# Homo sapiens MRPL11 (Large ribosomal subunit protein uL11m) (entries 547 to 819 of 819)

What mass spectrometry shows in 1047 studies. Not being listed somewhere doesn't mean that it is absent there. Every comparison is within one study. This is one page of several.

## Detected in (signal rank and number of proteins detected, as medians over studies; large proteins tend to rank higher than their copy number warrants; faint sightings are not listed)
keratinocytes | rank 2500 of 4200 (4 studies, 2100 to 2700)
bone marrow mesenchymal stem cells | rank 2800 of 5500 (2 studies, 1700 to 4000)
TIG-3 cells | rank 3100 of 6700 (1 study)
GAMG cells | rank 3200 of 7000 (2 studies, 2100 to 4300)
HUVEC-CS cells | rank 3000 of 5900 (1 study)
skin fibroblasts | rank 2600 of 4400 (3 studies, 1500 to 2600)
NCI-H929 cells | rank 3500 of 8500 (1 study)
urothelial cells (Homo sapiens with BK polyomavirus) | rank 3300 of 7500 (1 study)
adipose-derived stem cells | rank 2100 of 3100 (1 study)
Kasumi-1 cells | rank 2600 of 4500 (3 studies, 770 to 3200)
bone marrow mesenchymal stromal cells | rank 2700 of 4800 (2 studies, 2300 to 3200)
urothelial cells | rank 3400 of 7500 (1 study)
pancreatic tumor | rank 3600 of 8200 (2 studies, 3200 to 4000)
NCI-H1568 cells | rank 3300 of 7200 (1 study)
LX-2 cells | rank 3400 of 7300 (2 studies, 3300 to 3400)
KGN cells | rank 2600 of 4600 (2 studies, 2500 to 2800)
HBEC3-KT cells | rank 2700 of 4600 (1 study)
pancreatic tumor epithelium | rank 2200 of 3200 (1 study)
synovial fibroblasts | rank 3000 of 6000 (1 study)
Caki-2 cells | rank 2300 of 3300 (1 study)
Capan-2 cells | rank 2800 of 4900 (1 study)
Huh7 xenograft tumor (Homo sapiens with Mus musculus) | rank 2600 of 4400 (1 study)
OCI-AML3 cells | rank 2600 of 4300 (3 studies, 1500 to 2800)
ileum | rank 2400 of 3500 (1 study)
HPNE cells | rank 2800 of 4900 (1 study)
hippocampal graft (Homo sapiens with Mus musculus) | rank 3500 of 7600 (1 study)
thoracic aorta | rank 3300 of 6800 (1 study)
placenta barrier model | rank 3400 of 7000 (1 study)
skull bone marrow | rank 2700 of 4300 (1 study)
iPSC-derived retinal pigment epithelium | rank 3500 of 7600 (1 study)
WaGa cells (Homo sapiens with Merkel cell polyomavirus) | rank 2600 of 4200 (1 study)
iPSC-derived midbrain progenitor cells | rank 3300 of 6700 (1 study)
thyroid gland | rank 2600 of 4100 (2 studies, 2600 to 2700)
naive pluripotent stem cells | rank 2700 of 4300 (1 study)
A549-ACE2 cells (Homo sapiens with Severe acute respiratory syndrome-related coronavirus) | rank 3100 of 5700 (1 study)
SK-MEL-239 cells | rank 2800 of 4700 (1 study)
mature monocyte-derived dendritic cells (Homo sapiens with human herpesvirus 1) | rank 2500 of 3800 (1 study)
renal proximal tubular epithelial cells | rank 3600 of 7500 (1 study)
epidermis of skin equivalent | rank 2500 of 3700 (1 study)
iPSC-derived cortical neurons | rank 3100 of 5500 (2 studies, 3000 to 3200)
pancreatic stroma | rank 3100 of 5300 (1 study)
renal proximal tubular epithelial cells (Homo sapiens with BK polyomavirus) | rank 3700 of 7500 (1 study)
stem cell-derived cardiomyocyte aggregates | rank 2700 of 4000 (1 study)
vertebra | rank 3200 of 5700 (1 study)
lentoid bodies | rank 4000 of 8700 (1 study)
exocrine pancreas | rank 3300 of 5800 (2 studies, 2500 to 4100)
bronchial epithelial cells | rank 2900 of 4600 (2 studies, 2000 to 3800)
skin-derived mast cells | rank 2700 of 4100 (1 study)
bronchoalveolar lavage fluid | rank 2900 of 4600 (1 study)
skull | rank 3100 of 5100 (1 study)
UT-7 cells | rank 3300 of 5900 (1 study)
AML blasts | rank 3300 of 5800 (2 studies, 2300 to 4300)
skin | rank 3000 of 4800 (1 study)
metastatic pancreatic ductal adenocarcinoma tumor | rank 3600 of 7000 (1 study)
fibroblasts (Homo sapiens with Murine respirovirus) | rank 3700 of 7300 (1 study)
memory T cells | rank 3200 of 5500 (1 study)
HPAF-II cells | rank 3100 of 4900 (1 study)
giant cell tumor of bone cells | rank 3700 of 7000 (1 study)
intestinal epithelial cell monolayers | rank 3300 of 5500 (1 study)
MRC-5 cells (Homo sapiens with Simian adenovirus Y25 with Severe acute respiratory syndrome coronavirus 2) | rank 3400 of 5900 (1 study)
osteosarcoma cells | rank 3700 of 7100 (1 study)
JJN-3 cells | rank 4100 of 8400 (1 study)
hippocampus | rank 3100 of 4800 (1 study)
organotypic epidermis | rank 3700 of 6700 (1 study)
cerebral cortex | rank 3400 of 5500 (2 studies, 3300 to 3500)
foreskin fibroblasts | rank 3300 of 5100 (2 studies, 1900 to 4700)
pleura | rank 3500 of 5500 (1 study)
osteoblasts | rank 3900 of 7100 (1 study)
HEK293T cells (Homo sapiens with Severe acute respiratory syndrome coronavirus 2) | rank 3400 of 5200 (1 study)
high-grade glioma | rank 3200 of 4600 (1 study)
embryoid bodies | rank 4000 of 7200 (1 study)
MRC-5 cells | rank 3600 of 5900 (1 study)
primary hepatocytes | rank 3500 of 5400 (2 studies, 3400 to 3700)
articular chondrocytes | rank 4200 of 7200 (1 study)
brain organoids (Homo sapiens with Oropouche virus) | rank 3600 of 5200 (1 study)
white matter | rank 4200 of 6900 (1 study)
pelvis | rank 3700 of 5400 (1 study)
bronchial epithelial cells (Homo sapiens with Severe acute respiratory syndrome coronavirus 2) | rank 3700 of 5400 (1 study)
HFFF2 cells | rank 4200 of 6700 (1 study)
HCCLM3 cells | rank 4000 of 5800 (1 study)
HFFF2 cells (Homo sapiens with Human betaherpesvirus 5) | rank 4400 of 6800 (1 study)

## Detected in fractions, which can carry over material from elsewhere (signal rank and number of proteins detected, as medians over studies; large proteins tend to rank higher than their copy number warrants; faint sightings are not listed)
HEK293T cells, mitoribosomes | rank 25 of 580 (1 study)
K562 cells, mitochondria | rank 110 of 3100 (1 study)
K562 cells, mitochondria soluble fraction | rank 150 of 2200 (1 study)
mammary epithelial cells, ribosomes | rank 110 of 880 (1 study)
induced pluripotent stem cells, mitochondria-enriched membranes | rank 290 of 3300 (1 study)
HAP1 cells, mitochondria | rank 270 of 2700 (1 study)
HEK293T cells, mitochondria | rank 340 of 2800 (3 studies, 140 to 380)
MOLM-13 cells, mitochondria | rank 310 of 2100 (1 study)
HCT116 cells, mitochondria | rank 300 of 1900 (2 studies, 160 to 440)
U2OS cells, mitochondria-enriched membranes | rank 460 of 3900 (1 study)
umbilical vein endothelial cells, mitochondria (Homo sapiens with Acinetobacter baumannii) | rank 390 of 2600 (1 study)
K562 cells, mitochondria insoluble fraction | rank 420 of 2700 (1 study)
U2OS cells, mitochondrial membranes | rank 540 of 3600 (1 study)
SK-N-BE(2)-C cells, plasma membrane | rank 640 of 4900 (1 study)
iPSC-derived cardiac fibroblast matrix, decellularized extracellular matrix | rank 690 of 5700 (1 study)
HEK293 cells, nucleoplasm | rank 530 of 3400 (1 study)
HEK293 cells, mitochondria | rank 490 of 2900 (7 studies, 57 to 770)
MDA-MB-231 cells, membranes | rank 640 of 4300 (1 study)
umbilical vein endothelial cells, mitochondria | rank 550 of 2900 (1 study)
SH-SY5Y cells, mitochondria | rank 560 of 3000 (1 study)
H1299 cells, nuclear inclusions | rank 660 of 3300 (1 study)
MCF7 cells, membrane and organelle fraction | rank 520 of 1800 (1 study)
IMR-90 cells, insoluble fraction | rank 1000 of 7300 (1 study)
HEK293 cells, polysome fractions 9-10 | rank 670 of 2900 (1 study)
fibroblasts, mitochondria-enriched membranes | rank 710 of 3100 (1 study)
U2OS cells, mitochondria | rank 610 of 2100 (1 study)
NCI-H358 tumoroids, extracellular matrix extract | rank 660 of 2500 (1 study)
K562 cells, lysosomal insoluble fraction | rank 850 of 3600 (1 study)
K562 cells, lysosomes | rank 980 of 3700 (1 study)
fibroblasts, organelles | rank 1300 of 6700 (1 study)
glioblastoma cells, mitochondria-associated membranes | rank 1400 of 7500 (1 study)
metastatic melanoma tissue, extracellular vesicles | rank 1300 of 6000 (1 study)
NCCIT cells, membranes | rank 960 of 3400 (1 study)
HCT116 cells, nucleus | rank 1200 of 4700 (1 study)
SK-N-AS cells, plasma membrane | rank 1200 of 4400 (1 study)
IMR-90 cells, soluble fraction | rank 1600 of 7100 (1 study)
Huh7 cells, cytoplasm | rank 1400 of 5700 (1 study)
fibroblasts, organelles (Homo sapiens with Murine respirovirus) | rank 1600 of 6700 (1 study)
BLaER1 cells, chromatin | rank 1400 of 4800 (1 study)
foreskin fibroblasts, cytoplasm | rank 1600 of 5900 (1 study)
HEK293F cells, nucleus | rank 1500 of 5100 (1 study)
fibroblasts, nucleus | rank 1800 of 6600 (1 study)
A549 cells, late endosomes (Homo sapiens with Influenza A virus) | rank 1900 of 7200 (1 study)
engineered vascular tissue, soluble extract | rank 2400 of 8100 (1 study)

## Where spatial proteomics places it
mitochondrion | U2OS cells, Flp-In 293 cells, MRC-5 cells, HFFF2 cells, fibroblasts, HEK293 cells, THP-1 cells, iNeurons, iPSC-CMs, CFBE41o- cells, A549 cells

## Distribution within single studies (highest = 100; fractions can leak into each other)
HT-29 cells 100, induced pluripotent stem cells 77, RKO cells 54
HL-60 cells 100, ME-1 cells 92, SD-1 cells 90, EOL-1 cells 76, down to UT-7 cells 31
KYSE-270 cells 100, TT cells 85, SU.86.86 cells 78, COR-L24 cells 37
SNU-387 cells 100, Hep3B cells 99, Huh7 cells 79, HuH-1 cells 73, down to HuH-6 cells 42
NCI-H1975 cells 100, A431 cells 37, NCI-H2030 cells 32, SK-MEL-147 cells 31, down to MCF7 cells 19
HPAC cells 100, SW1990 cells 76, Panc 10.05 cells 56, AsPC-1 cells 55, down to PANC-1 cells 45
Hep3B cells 100, SNU-387 cells 99, Huh7 cells 80, HuH-1 cells 74, down to Huh-6 cells 42
MCF10A cells 100, MDA-MB-231 cells 33, BT-549 cells 24
fractions of MDA-MB-231 cells: motile vesicles 100, blebbisomes 82, large extracellular vesicles 8, small extracellular vesicles 2

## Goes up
22Rv1 prostate cancer cells vs benign RWPE-1 cells, both in MEM — human 22Rv1 prostate cancer cells vs human RWPE-1 benign prostate epithelial cells — 1.7× (n=3)
HIV-1 and SARS-CoV-2 co-infection vs mock — primary human brain astrocytes cultured from healthy cortical tissue — 1.3× (n=3)
24 h after induction vs uninduced, both DMSO vehicle — chromatin fraction of human BLaER1 cells — 1.6× (n=3)
triple-negative breast tumor vs matched adjacent non-tumor tissue — surgically resected breast tissue from patients with triple-negative breast cancer — 1.6× (n=9)
conversion into adipocyte-like cells vs non-converted fibroblasts — normal human dermal fibroblasts cultured in vitro — 2.1× (n=6)
rosiglitazone vs solvent control — adipocytes differentiated in culture from stromal vascular fraction cells of human subcutaneous adipose tissue — 1.9× (n=7)
Barrett's esophagus vs normal esophagus — esophageal biopsies from humans — 1.7× (n=5)
narciclasine (24 h) vs DMSO — human HMC3 microglial cells — 1.8× (n=3)
Torin2 (24 h) vs DMSO — human HMC3 microglial cells — 1.7× (n=3)
replicative senescent vs proliferative — NP-40-insoluble fraction of human IMR90 lung fibroblasts — 1.6× (n=4)
Inflachromene (5 days) vs untreated — proliferative early-passage human IMR90 lung fibroblasts — 1.6× (n=3)
iPSC 201B7 vs parental dermal fibroblasts — human induced pluripotent stem cells 201B7 vs human dermal fibroblasts HDF1388 in culture — 1.9× (n=3)
day 60 vs day 5 of maturation, wild type — human iPSC-derived cardiomyocytes — 5.5× (n=3)
day 13 of differentiation vs day 0 iPSCs — human Ff-I01 iPSCs differentiated into hepatocyte-like cells in 2D culture — 1.5× (n=3)
day 17 of differentiation vs day 0 iPSCs — human Ff-I01 iPSCs differentiated into hepatocyte-like cells in 2D culture — 2× (n=2)
hepatocellular carcinoma tumor vs adjacent non-tumor tissue — liver tissue from patients with hepatocellular carcinoma — 2.1× (n=124)
hepatocellular carcinoma tumor vs adjacent non-tumorous liver — immune cell-depleted cell pellets (tumor, hepatocyte and stromal cells) from liver tissue of patients with hepatocellular carcinoma — 1.6× (n=29)
LNCaP prostate cancer cells vs benign RWPE-1 cells, both in MEM — human LNCaP prostate cancer cells vs human RWPE-1 benign prostate epithelial cells — 1.8× (n=3)
compound T (48 h) vs DMSO — human LNCaP cells — 1.5× (n=3)
E14 (1 µM, 18 h) vs DMSO — human MM.1S multiple myeloma cells — 1.6× (n=4)
day 59 duct-like organoids vs day 13 pancreatic progenitors — pancreatic cells differentiated in vitro from human embryonic stem cell line HUES8 — 1.4× (n=3)
day 18 vs day 0 of neuronal induction, 2D culture — human ReNcell neural stem cells differentiated into neurons — 1.4× (n=2)
retinoic acid in 10% FBS for 6 days vs undifferentiated — human SH-SY5Y neuroblastoma cells — 1.6× (n=3)
SW620 vs SW480 cells — human SW620 colorectal adenocarcinoma cells vs human SW480 colorectal adenocarcinoma cells — 1.5× (n=3)
chronic vs acute stimulation at day 6 — in vitro stimulated primary human T cells — 1.7× (n=3)
chronic vs acute stimulation at day 8 — in vitro stimulated primary human T cells — 2× (n=3)

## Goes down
PeS-9 (4 µM, 48 h) vs DMSO vehicle — human 22Rv1 prostate cancer cells — 1.8× (n=3)
RTCB knockout vs non-targeting control, both pre-treated with interferon alpha — human A549 lung adenocarcinoma cells pre-treated with interferon alpha — 2.3× (n=4)
TGS1 knockdown vs control shRNA — human acute myeloid leukaemia cells — 1.6× (n=3)
LPS (24 h) vs untreated — differentiated polarized monolayers of human ARPE-19 cells — 2.4× (n=3)
BT-549 triple-negative breast cancer cells vs non-tumorigenic MCF-10A cells — human BT-549 breast cancer cells vs human MCF-10A breast epithelial cells — 3.8× (n=9)
SARS-CoV-2 infection (24 h) vs mock — human Calu-3 cells — 1.3× (n=3)
IMT1 (24 h) vs untreated — cultured human cancer cells — 5.1× (n=5)
IMT1 (48 h) vs untreated — cultured human cancer cells — 3.1× (n=5)
IMT1 (96 h) vs untreated — cultured human cancer cells — 4.4× (n=5)
day 25 vs day 0 of differentiation — human cerebral organoids derived from stem cells — 1.5× (n=4)
day 43 vs day 0 of differentiation — human cerebral organoids derived from stem cells — 1.7× (n=4)
day 70 vs day 0 of differentiation — human cerebral organoids derived from stem cells — 1.7× (n=4)
cortical organoids (IDMA medium) vs undifferentiated iPSCs — 10-week cortical organoids differentiated from human induced pluripotent stem cells vs human induced pluripotent stem cells (UCLiOO017-A-1 line) — 2.1× (n=3)
14 days of differentiation (PBS) vs undifferentiated — human neural stem cells differentiated in culture for 14 days vs human neural stem cells in culture — 1.5× (n=3)
20 µM berberine vs DMSO control — human DLD-1 colon cancer cells — 2.9× (n=3, technical repeats)
40 µM berberine vs DMSO control — human DLD-1 colon cancer cells — 4.9× (n=3, technical repeats)
GC7 vs untreated — human DU145 prostate cancer cells — quantified only in DU145 control (n=3)
5 µM FRB44 vs untreated — patient-derived GNS166 glioma stem cells cultured as adherent neural stem cell cultures — 1.6× (n=4)
20 µM berberine vs DMSO control — human HCT116 colon cancer cells — 2.3× (n=3, technical repeats)
40 µM berberine vs DMSO control — human HCT116 colon cancer cells — 3.9× (n=3, technical repeats)
GTPBP8 knockout vs wild type — mitochondria isolated from human HEK293 cells — 1.8× (n=3)
MFN2 knockout vs wild type — human HEK293 cells — 1.5× (n=5)
COX6B1 knockout vs wild type — human HEK293 cells — 2× (n=3)
ATP5F1B knockout vs wild type — human HEK293 cells — 2.4× (n=3)
chronic heat stress 39 °C for 1 day vs 37 °C, Hsp90α knockout — human HEK293T cells — 1.5× (n=3)
chronic heat stress 39 °C for 4 days vs 37 °C, Hsp90α knockout — human HEK293T cells — 2× (n=3)
chronic heat stress 39 °C for 4 days vs 37 °C, Hsp90β knockout — human HEK293T cells — 1.5× (n=3)
day 12 of hepatogenic differentiation vs day 0 undifferentiated — human induced pluripotent stem cells undergoing hepatogenic differentiation — 1.8× (n=4)
HNF4A DNA-binding domain deletion vs wild type, at day 16 — immature hepatocytes (day 16 of differentiation) derived from human embryonic stem cells — 1.5× (n=4)
elesclomol with CuCl2 vs vehicle (DMSO) — human HT-1080 fibrosarcoma cells — 1.4× (n=3)
hydrogen peroxide (2 h, lysed 24 h later) vs untreated — proliferative early-passage human IMR90 lung fibroblasts — 3× (n=3)
induced hepatocytes vs iPSCs, both control — induced hepatocytes differentiated from human iPSCs in culture vs human induced pluripotent stem cells — 1.5× (n=5)
day 2 vs day 0 of neuronal differentiation — H9 human embryonic stem cells differentiating into induced neurons by NGN2 induction — 1.4× (n=2)
day 4 vs day 0 of neuronal differentiation — H9 human embryonic stem cells differentiating into induced neurons by NGN2 induction — 1.3× (n=2)
day 6 vs day 0 of neuronal differentiation — H9 human embryonic stem cells differentiating into induced neurons by NGN2 induction — 1.4× (n=2)
day 8 vs day 0 of neuronal differentiation — H9 human embryonic stem cells differentiating into induced neurons by NGN2 induction — 1.3× (n=2); this study has 2 more such comparisons
day 60 vs day 5 of maturation, cTnC D65A mutant — human iPSC-derived cardiomyocytes — 7.6× (n=3)
day 10 of neuronal differentiation vs undifferentiated iPSCs — human KOLF2.1J iPSCs differentiated into neurons in culture — 1.5× (n=5)
day 14 of neuronal differentiation vs undifferentiated iPSCs — human KOLF2.1J iPSCs differentiated into neurons in culture — 1.6× (n=5)
day 28 of neuronal differentiation vs undifferentiated iPSCs — human KOLF2.1J iPSCs differentiated into neurons in culture — 1.7× (n=5)
MYLIP knockdown vs non-targeting control — lysosomes isolated by Lyso-IP from human K562 CRISPRi cells (total lysosomal extract) — 1.4× (n=3)
ATP6V1E1 knockdown vs non-targeting control — lysosomes isolated by Lyso-IP from human K562 CRISPRi cells (total lysosomal extract) — 1.3× (n=3)
GC7 vs untreated — human LNCaP prostate cancer cells — 5.4× (n=3)
day 15 of differentiation vs day 0, wild type — human LUHMES cells differentiated towards neurons in culture — 2.1× (n=3)
TGF-β1 (10 days) vs untreated — human MCF10A cells — 1.3× (n=2)
long-term estrogen-deprived (LTED) vs parental, both serum-starved and unstimulated — human MCF7 breast cancer cells — 1.6× (n=3)
long-term estrogen-deprived (LTED) cells in their own estrogen-free medium vs parental cells in normal medium — human MCF7 breast cancer cells — 1.6× (n=3)
long-term estrogen deprivation vs parental regular medium — human MCF7 breast cancer cells — 1.6× (n=3)
TR-57 (150 nM, 48 h) vs DMSO vehicle — human MDA-MB-231 triple-negative breast cancer cells — 5× (n=11)
MDA-MB-231 triple-negative breast cancer cells vs non-tumorigenic MCF-10A cells — human MDA-MB-231 breast cancer cells vs human MCF-10A breast epithelial cells — 3× (n=9)
100 nM crenolanib vs DMSO control — human MOLM-14 acute myeloid leukemia cells — 1.5× (n=3)
day 21 neural stem cells vs day 0 iPSCs — 3D neural stem cell spheroids derived from human SBAD2 iPSCs by neural induction vs human SBAD2 induced pluripotent stem cells — 1.8× (n=5)
STAU1 knockdown vs control — human RD embryonal rhabdomyosarcoma cells — 1.9× (n=3)
day 8 vs day 0 of neuronal induction, 2D culture — human ReNcell neural stem cells differentiated into neurons — 1.4× (n=2)
10 µM TBBPA vs DMSO (8 days) — in vitro differentiated human SGBS adipocytes — 2.7× (n=4)
retinoic acid (7 days) vs vehicle — human SH-SY5Y neuroblastoma cells — quantified only in vehicle 7 d (n=3)
DON vs untreated — human U1 promonocytic cells latently infected with HIV-1 — 1.6× (n=3)
DON plus prostratin vs untreated — human U1 promonocytic cells latently infected with HIV-1 — 1.7× (n=3)

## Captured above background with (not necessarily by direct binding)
wild-type TRIM25 vs no TRIM25 (knockout), mock-infected — TRIM25 co-immunoprecipitations from TRIM25-knockout human 293T cells with doxycycline-inducible TRIM25 — 8.4× (n=3)
TRIM25-R54P vs no TRIM25 (knockout), mock-infected — TRIM25 co-immunoprecipitations from TRIM25-knockout human 293T cells with doxycycline-inducible TRIM25 — 12× (n=3)
TRIM25-R54P vs no TRIM25 (knockout), 6 h after Sindbis virus infection — TRIM25 co-immunoprecipitations from TRIM25-knockout human 293T cells with doxycycline-inducible TRIM25 — 14× (n=3)
wild-type TRIM25 vs no TRIM25 (knockout), 32 h after Sindbis virus infection — TRIM25 co-immunoprecipitations from TRIM25-knockout human 293T cells with doxycycline-inducible TRIM25 — 6× (n=3)
TRIM25-R54P vs no TRIM25 (knockout), 32 h after Sindbis virus infection — TRIM25 co-immunoprecipitations from TRIM25-knockout human 293T cells with doxycycline-inducible TRIM25 — 17× (n=3)
NCAP-GFP-His pull-down vs GFP-His alone, both untreated — anti-His pull-downs from human A549 lung carcinoma cells transfected with GFP-His-tagged constructs — 6× (n=3)
p62 pull-down vs IgG control, untreated cells — anti-p62 immunoprecipitates from human A549 cells vs IgG control immunoprecipitates from human A549 cells — 3.2× (n=4)
modified AMANZI A RNA pull-down vs sense control RNA pull-down — RNA pull-downs from nuclear extract of human cultured cells — 8.8× (n=3)
unmodified AMANZI A RNA pull-down vs sense control RNA pull-down — RNA pull-downs from nuclear extract of human cultured cells — 6.1× (n=3)
AMANZI G RNA pull-down vs sense control RNA pull-down — RNA pull-downs from nuclear extract of human cultured cells — 2.6× (n=3)
LNA phosphorothioate SSO pull-down vs beads alone — streptavidin bead pull-downs from lysates of differentiated human KM571 muscle cells — quantified only in LNA SSO (n=3)
2'MOE phosphorothioate SSO pull-down vs beads alone — streptavidin bead pull-downs from lysates of differentiated human KM571 muscle cells — quantified only in 2'MOE SSO (n=3)
tcDNA phosphorothioate SSO pull-down vs beads alone — streptavidin bead pull-downs from lysates of differentiated human KM571 muscle cells — quantified only in tcDNA SSO (n=3)
tcDNA TSB-C1 pull-down vs beads alone — streptavidin bead pull-downs from lysates of differentiated human KM571 muscle cells — quantified only in tcDNA TSB-C1 (n=3)
tcDNA TSB-T3 pull-down vs beads alone — streptavidin bead pull-downs from lysates of differentiated human KM571 muscle cells — quantified only in tcDNA TSB-T3 (n=3)
ADAR1 p110 wild-type bait vs GFP control bait, no interferon — tagged-bait pull-downs from human Flp-In T-REx 293 cells — quantified only in p110 WT untreated (n=3)
ADAR1 p150 wild-type bait vs GFP control bait, no interferon — tagged-bait pull-downs from human Flp-In T-REx 293 cells — quantified only in p150 WT untreated (n=2)
ADAR1 p110 wild-type bait vs GFP control bait, interferon treated — tagged-bait pull-downs from human Flp-In T-REx 293 cells — quantified only in p110 WT IFN (n=3)
ADAR1 p150 wild-type bait vs GFP control bait, interferon treated — tagged-bait pull-downs from human Flp-In T-REx 293 cells — quantified only in p150 WT IFN (n=3)
STG-p62 pull-down vs p62 knockout pull-down — GFP-Trap pull-downs from the membranous fraction of human Hap1 cells — 2.1× (n=3)
anti-Protrudin immunoprecipitation vs no-antibody control — immunoprecipitates from DSP-crosslinked human HCT116 cells — 6.6× (n=3)
DDX5 IP vs IgG IP, mock-infected — anti-DDX5 immunoprecipitates from human HCT116 cells — quantified only in Mock DDX5 (n=2)
DDX5 IP vs IgG IP, SINV-infected — anti-DDX5 immunoprecipitates from human HCT116 cells — quantified only in SINV DDX5 (n=3)
UV crosslinked vs non-crosslinked — poly(A) RNA-bound proteins from mitochondria isolated from 4-thiouridine-labelled human HEK293e cells — quantified only in crosslinked (n=3)
wild-type FUBI-eS30-StHA pull-down vs HASt-GFP pull-down — StrepTactin pull-downs from human HEK293 Flp-In T-REx cells — quantified only in FUBI-eS30 WT (n=3)
G73,74A FUBI-eS30-StHA pull-down vs HASt-GFP pull-down — StrepTactin pull-downs from human HEK293 Flp-In T-REx cells — quantified only in G73,74A mutant (n=3)
wild-type HA-N-MYC pull-down vs control pull-down — anti-HA pull-downs from human HEK293 cells — 2.6× (n=2)
P44L HA-N-MYC pull-down vs control pull-down — anti-HA pull-downs from human HEK293 cells — 2.5× (n=2)
KAT6A wild-type pull-down vs GFP alone — anti-FLAG pull-downs from human HEK293 cells stably expressing FLAG-HA-tagged proteins — 6.3× (n=2)
KAT6A WH1 KQ-AA mutant pull-down vs GFP alone — anti-FLAG pull-downs from human HEK293 cells stably expressing FLAG-HA-tagged proteins — 3.7× (n=3)
NDUFAB1-FLAG pull-down vs wild-type control pull-down — anti-FLAG pull-downs from human HEK293T cells — 2.6× (n=3)
GTPBP5::FLAG pull-down vs control HEK293T FLAG pull-down — anti-FLAG pull-downs from mitochondria of human HEK293T Flp-In T-REx cells — 22× (n=2)
H1.2 pull-down vs empty beads — Strep-Tactin pull-downs from human HEK293T cell lysate — 390× (n=3)
H1.2 pull-down vs beads only — Strep-tag pull-downs from human HEK293T cell lysate with recombinant H1.2 bait vs Strep-tag pull-downs from human HEK293T cell lysate with no bait protein — 210× (n=3)
MAP4K4-BioID2 (C-terminal fusion) pull-down vs BioID2 alone — streptavidin pull-downs of biotinylated proteins from human HEK-293T cells expressing BioID2 — 5.8× (n=3)
BioID2-MAP4K4 (N-terminal fusion) pull-down vs BioID2 alone — streptavidin pull-downs of biotinylated proteins from human HEK-293T cells expressing BioID2 — 6.5× (n=3)
full-length HA-NS1 (PR8, S103/I106, G184) pull-down vs untransfected control — anti-HA pull-downs from human HEK293T cells — quantified only in NS1 R/SI/G (n=4)
HA-tagged IGF2BP2 pull-down vs empty-vector control pull-down, mock-infected — anti-HA pull-downs from human Huh7.5 hepatoma cells — 7.4× (n=5)
HA-tagged IGF2BP2 pull-down vs empty-vector control pull-down, Zika virus-infected — anti-HA pull-downs from human Huh7.5 hepatoma cells — quantified only in IGF2BP2 ZIKV (n=5)
anti-USP15 IP vs IgG IP, both after mitomycin C — immunoprecipitates from human MV4-11 acute myeloid leukemia cells — 4.6× (n=3)
anti-BOLL pull-down vs IgG control pull-down — immunoprecipitates from oocyte-like cells differentiated from human H9 embryonic stem cells with BMP4 and BOLL overexpression — 2.8× (n=2)
ARID1A antibody pull-down vs IgG control — anti-ARID1A co-immunoprecipitations from human UROtsa urothelial cells — 5.7× (n=3)
MXP probe pull-down vs DMSO beads — pull-downs from lysates of BRCA1-corrected human UWB1.289 ovarian cancer cells — quantified only in Corrected MXP (n=2)
MXP probe pull-down vs negative-control probe MXP-NC — pull-downs from lysates of BRCA1-corrected human UWB1.289 ovarian cancer cells — quantified only in Corrected MXP (n=2)

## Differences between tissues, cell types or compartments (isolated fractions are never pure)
membrane/organelle fraction vs cytosol, resting cells — Homo sapiens CD4+ T cells — 3.4× higher (n=3)
fibroblasts vs iPSCs — Homo sapiens — 1.5× lower (n=3)
nuclear vs cytoplasmic fraction, mock-infected — Homo sapiens foreskin fibroblasts — 1.6× lower (n=3)
nuclear fraction vs cytoplasmic fraction — Homo sapiens HEK293F cells — 1.7× higher (n=4)
microsomes vs cell lysate — human HEK293T cells expressing cleavable epitope-tagged REEP5 — 1.9× lower (n=3)
MoVes vs small EVs — extracellular vesicles from human MDA-MB-231 breast cancer cells — 47× higher (n=3)
PC3 vs 22RV1 cells, both vehicle controls in full medium — Homo sapiens — 4.4× lower (n=2)
RKO cells vs iPSCs — Homo sapiens — 1.4× lower (n=3)
SCC-25 cells vs HSC-6 cells — Homo sapiens — 1.9× lower (n=3)

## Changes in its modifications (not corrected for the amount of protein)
K99 acetylation (Q9Y3B7): MS-275 (3 µM, 24 h) vs untreated — human HAP1 cells — 2.5× higher (n=3)